**Lipids of sham-operated mouse hearts by untargeted negative-ion LC-MS**

Whole hearts from adult male C57BL/6J mice that had a sham chest operation were extracted with methanol and chloroform. The extracts were profiled by untargeted liquid chromatography–mass spectrometry in negative-ion mode, which suits free fatty acids and acidic and ethanolamine phospholipids. These mice carry a floxed Pla2g6 gene but no Cre, so they are functionally wild type and serve as controls in a study of pressure overload.

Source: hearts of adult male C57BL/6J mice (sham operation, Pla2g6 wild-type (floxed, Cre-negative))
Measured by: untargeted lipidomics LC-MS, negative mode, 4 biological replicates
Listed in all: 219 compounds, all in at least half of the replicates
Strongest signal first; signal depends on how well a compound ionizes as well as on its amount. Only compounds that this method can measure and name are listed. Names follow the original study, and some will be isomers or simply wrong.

| Rank | Compound | Found in |
| --- | --- | --- |
| 1 | FA 18:2 | 4/4 |
| 2 | FA 18:1 | 4/4 |
| 3 | FA 16:0 | 4/4 |
| 4 | PE 18:0_22:6 | 4/4 |
| 5 | FA 22:6 | 4/4 |
| 6 | PI 18:0_20:4 | 4/4 |
| 7 | FA 20:4 | 4/4 |
| 8 | PC 18:0_22:6 | 4/4 |
| 9 | FA 18:0 | 4/4 |
| 10 | PE P-16:0/22:6 | 4/4 |
| 11 | PE 16:0_22:6 | 4/4 |
| 12 | PE 18:1_22:6 | 4/4 |
| 13 | LPE 22:6 | 4/4 |
| 14 | PE 18:0_20:4 | 4/4 |
| 15 | LPE 18:0 | 4/4 |
| 16 | LPC 16:0 | 4/4 |
| 17 | PE P-18:0/22:6 | 4/4 |
| 18 | PG 16:0_18:1 | 4/4 |
| 19 | PC 16:0_18:2 | 4/4 |
| 20 | PE P-18:1/22:6 | 4/4 |
| 21 | PS 18:0_22:6 | 4/4 |
| 22 | PC 16:0_18:1 | 4/4 |
| 23 | FA 22:5 | 4/4 |
| 24 | LPC 22:6 | 4/4 |
| 25 | FA 20:1 | 4/4 |
| 26 | PC 16:0_20:4 | 4/4 |
| 27 | PC O-16:1_22:6 | 4/4 |
| 28 | LPC 18:0 | 4/4 |
| 29 | PE 18:2_22:6 | 4/4 |
| 30 | FA 20:3 | 4/4 |
| 31 | PI 18:0_18:2 | 4/4 |
| 32 | PI 18:0_22:6 | 4/4 |
| 33 | PC 16:0_16:0 | 4/4 |
| 34 | PC 18:0_20:4 | 4/4 |
| 35 | LPI 18:0 | 4/4 |
| 36 | PI 18:1_20:4 | 4/4 |
| 37 | FA 14:0 | 4/4 |
| 38 | PG 16:0_18:2 | 4/4 |
| 39 | FA 16:1 | 4/4 |
| 40 | LPE 16:0 | 4/4 |
| 41 | Cer 18:1;O2/22:0 | 4/4 |
| 42 | PC 18:1_18:2 | 4/4 |
| 43 | PE 18:1_20:4 | 4/4 |
| 44 | LPE 18:1 | 4/4 |
| 45 | PC 18:1_22:6 | 4/4 |
| 46 | PI 18:1_18:2 | 4/4 |
| 47 | LPC 18:2 | 4/4 |
| 48 | PC 18:0_18:2 | 4/4 |
| 49 | PI 16:0_20:4 | 4/4 |
| 50 | PE 18:0_18:2 | 4/4 |
| 51 | LPC 18:1 | 4/4 |
| 52 | PI 18:0_20:3 | 4/4 |
| 53 | FA 20:5 | 4/4 |
| 54 | SM 18:1;O2/16:0 | 4/4 |
| 55 | LPI 20:4 | 4/4 |
| 56 | PC O-16:0_22:6 | 4/4 |
| 57 | PE 18:0_22:5 | 4/4 |
| 58 | FA 22:4 | 4/4 |
| 59 | PC 18:2_18:2 | 4/4 |
| 60 | FA 20:2 | 4/4 |
| 61 | Cer 18:1;O2/24:0 | 4/4 |
| 62 | PI 16:0_18:2 | 4/4 |
| 63 | PC 18:0_18:1 | 4/4 |
| 64 | SM 18:1;O2/24:0 | 4/4 |
| 65 | LPG 16:0 | 4/4 |
| 66 | Cer 18:1;O2/24:1 | 4/4 |
| 67 | LPE 20:4 | 4/4 |
| 68 | FA 18:3 | 4/4 |
| 69 | PE P-16:0/22:5 | 4/4 |
| 70 | SM 18:1;O2/20:0 | 4/4 |
| 71 | FA 17:0 | 4/4 |
| 72 | PE 16:0_20:4 | 4/4 |
| 73 | PC 18:0_22:5 | 4/4 |
| 74 | PE P-18:2/22:6 | 4/4 |
| 75 | PI 16:0_22:6 | 4/4 |
| 76 | PE P-16:0/20:4 | 4/4 |
| 77 | LPE 18:2 | 4/4 |
| 78 | PC 18:2_20:4 | 4/4 |
| 79 | FA 20:0 | 4/4 |
| 80 | PE 16:0_18:2 | 4/4 |
| 81 | SM 18:1;O2/23:0 | 4/4 |
| 82 | FA 24:1 | 4/4 |
| 83 | PE 18:1_18:2 | 4/4 |
| 84 | Cer 18:1;O2/23:0 | 4/4 |
| 85 | SM 18:1;O2/22:0 | 4/4 |
| 86 | PE P-18:0/20:4 | 4/4 |
| 87 | PI 18:0_22:5 | 4/4 |
| 88 | LPC 20:4 | 4/4 |
| 89 | PC 17:0_22:6 | 4/4 |
| 90 | PG 18:0_18:2 | 4/4 |
| 91 | PE 17:0_22:6 | 4/4 |
| 92 | PE 19:0_22:6 | 4/4 |
| 93 | Coenzyme Q9 | 4/4 |
| 94 | PE P-20:0/22:6 | 4/4 |
| 95 | PC 16:0_18:0 | 4/4 |
| 96 | PC O-18:2_22:6 | 4/4 |
| 97 | MG 18:2 | 4/4 |
| 98 | PI 17:0_20:4 | 4/4 |
| 99 | PC 16:0_16:1 | 4/4 |
| 100 | SM 18:1;O2/18:0 | 4/4 |
| 101 | PE P-18:0/18:2 | 4/4 |
| 102 | SM 18:1;O2/24:1 | 4/4 |
| 103 | PS 18:0_20:4 | 4/4 |
| 104 | Cer 18:1;O2/20:0 | 4/4 |
| 105 | PC 19:0_22:6 | 4/4 |
| 106 | Cer 18:1;O2/16:0 | 4/4 |
| 107 | PC O-18:1_22:6 | 4/4 |
| 108 | PE P-16:0/18:2 | 4/4 |
| 109 | LPI 18:2 | 4/4 |
| 110 | PG 18:0_18:1 | 4/4 |
| 111 | PC O-16:1_20:4 | 4/4 |
| 112 | PC 16:0_20:5 | 4/4 |
| 113 | PE P-18:1/18:2 | 4/4 |
| 114 | FA 17:1 | 4/4 |
| 115 | LPS 22:6 | 4/4 |
| 116 | PS 18:0_20:3 | 4/4 |
| 117 | PE 18:0_18:1 | 4/4 |
| 118 | PE 16:1_22:6 | 4/4 |
| 119 | PS 18:0_18:1 | 4/4 |
| 120 | FA 19:0 | 4/4 |
| 121 | PC 18:0_20:3 | 4/4 |
| 122 | FA 15:0 | 4/4 |
| 123 | PE 20:1_22:6 | 4/4 |
| 124 | Cer 18:1;O2/18:0 | 4/4 |
| 125 | PC 18:0_18:0 | 4/4 |
| 126 | PE 18:2_18:2 | 4/4 |
| 127 | PC 15:0_22:6 | 4/4 |
| 128 | LPG 18:2 | 4/4 |
| 129 | LPG 18:1 | 4/4 |
| 130 | PI 18:1_20:3 | 4/4 |
| 131 | PE O-16:1/18:1 | 4/4 |
| 132 | LPI 22:6 | 4/4 |
| 133 | Cer 18:2;O2/20:0 | 4/4 |
| 134 | PI 19:0_20:4 | 4/4 |
| 135 | PE P-18:1/22:5 | 4/4 |
| 136 | PG 18:1_18:2 | 4/4 |
| 137 | PC 16:1_18:2 | 4/4 |
| 138 | PE P-17:0/22:6 | 4/4 |
| 139 | PI 18:1_22:6 | 4/4 |
| 140 | Cer 39:1;O2 | 4/4 |
| 141 | PI 18:2_18:2 | 4/4 |
| 142 | PI 18:0_18:1 | 4/4 |
| 143 | PG 18:2_18:2 | 4/4 |
| 144 | PC 18:0_20:1 | 4/4 |
| 145 | PE 19:0_20:4 | 4/4 |
| 146 | SM 18:1;O2/21:0 | 4/4 |
| 147 | PI 18:2_20:4 | 4/4 |
| 148 | PE P-20:1/22:6 | 4/4 |
| 149 | PE P-16:0/22:4 | 4/4 |
| 150 | PE 18:0_20:3 | 4/4 |
| 151 | LPI 18:1 | 4/4 |
| 152 | PE 20:0_22:6 | 4/4 |
| 153 | PC 17:1_22:6 | 4/4 |
| 154 | PC O-16:0_22:5 | 4/4 |
| 155 | PC 18:1_22:5 | 4/4 |
| 156 | Cer 18:2;O2/22:0 | 4/4 |
| 157 | LPE 19:0 | 3/4 |
| 158 | BMP 18:2_22:6 | 4/4 |
| 159 | LPI 16:0 | 4/4 |
| 160 | SM 18:2;O2/22:0 | 4/4 |
| 161 | PE 16:0_18:1 | 4/4 |
| 162 | PC 22:6_22:6 | 4/4 |
| 163 | PC 20:1_22:6 | 4/4 |
| 164 | LPI 20:3 | 4/4 |
| 165 | BMP 22:6_22:6 | 4/4 |
| 166 | PC O-18:1_16:0 | 4/4 |
| 167 | PE 17:1_22:6 | 4/4 |
| 168 | BMP 18:1_18:2 | 4/4 |
| 169 | PE 18:0_22:4 | 4/4 |
| 170 | PE 20:2_22:6 | 4/4 |
| 171 | LPE 17:0 | 3/4 |
| 172 | PE 18:3_22:6 | 4/4 |
| 173 | PE O-19:1/22:6 | 4/4 |
| 174 | PC 18:0_20:2 | 4/4 |
| 175 | SM 18:1;O2/24:2 | 4/4 |
| 176 | Cer 18:2;O2/18:0 | 4/4 |
| 177 | PC 20:0_22:6 | 4/4 |
| 178 | PI 17:0_18:2 | 4/4 |
| 179 | PE P-16:0/20:5 | 3/4 |
| 180 | PS O-16:0/22:6 | 4/4 |
| 181 | LPC 17:0 | 3/4 |
| 182 | LPS 18:0 | 4/4 |
| 183 | PE P-18:0/20:1 | 4/4 |
| 184 | PE 16:0_18:0 | 4/4 |
| 185 | PG 16:0_16:0 | 4/4 |
| 186 | PE 16:0_20:5 | 4/4 |
| 187 | PE O-17:1/22:6 | 4/4 |
| 188 | PS 18:1_22:6 | 3/4 |
| 189 | PE O-20:1/18:2 | 3/4 |
| 190 | PC 17:0_18:2 | 4/4 |
| 191 | PC 20:3_22:6 | 3/4 |
| 192 | PE P-20:0/20:4 | 4/4 |
| 193 | PC 16:0_19:0 | 3/4 |
| 194 | PE 18:0_22:1 | 3/4 |
| 195 | PI 18:1_22:5 | 3/4 |
| 196 | PE 18:0_20:1 | 3/4 |
| 197 | PE P-18:0/18:1 | 4/4 |
| 198 | PC O-18:0_22:6 | 4/4 |
| 199 | PI 16:0_20:5 | 3/4 |
| 200 | PS 16:0_22:6 | 4/4 |
| 201 | Cer 18:1;O2/19:0 | 3/4 |
| 202 | Cer 18:2;O2/24:1 | 4/4 |
| 203 | PE 20:0_20:4 | 4/4 |
| 204 | PG 16:0_18:0 | 3/4 |
| 205 | PI 16:0_16:0 | 3/4 |
| 206 | PE 18:1_20:1 | 3/4 |
| 207 | PE 18:0_20:2 | 3/4 |
| 208 | PG 18:0_22:6 | 2/4 |
| 209 | LPG 22:6 | 3/4 |
| 210 | PS O-18:0/22:6 | 2/4 |
| 211 | PS 16:0_22:5 | 2/4 |
| 212 | PC 18:0_22:4 | 2/4 |
| 213 | SM 43:1;O2 | 2/4 |
| 214 | PE O-18:0/20:1 | 2/4 |
| 215 | SM 18:2;O2/16:0 | 2/4 |
| 216 | PE O-14:1/22:6 | 2/4 |
| 217 | LPE 16:1 | 2/4 |
| 218 | LPI 22:5 | 2/4 |
| 219 | PE O-18:1/22:4 | 2/4 |

Free fatty acids, especially linoleic, oleic and palmitic acid, give the strongest signals, followed by docosahexaenoic acid-rich phosphatidylethanolamines and phosphatidylinositol 18:0_20:4. The abundance of 22:6-containing species and ethanolamine plasmalogens fits cardiac membranes. Intensities reflect ionization efficiency as well as amount, so ranks across lipid classes are only approximate.